DDX17 (RNA helicase) in Macaca fascicularis

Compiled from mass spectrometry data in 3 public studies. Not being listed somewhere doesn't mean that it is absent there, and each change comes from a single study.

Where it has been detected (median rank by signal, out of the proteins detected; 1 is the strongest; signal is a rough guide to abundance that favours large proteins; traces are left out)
• cerebral cortex | #1200 of 5300 (1 study)
• spinal cord | #1200 of 5200 (1 study)
• liver | #1400 of 4300 (1 study)

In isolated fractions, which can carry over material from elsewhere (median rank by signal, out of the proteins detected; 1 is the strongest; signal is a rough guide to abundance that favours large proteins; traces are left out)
• cerebral cortex, synaptosomes | #1500 of 7900 (1 study)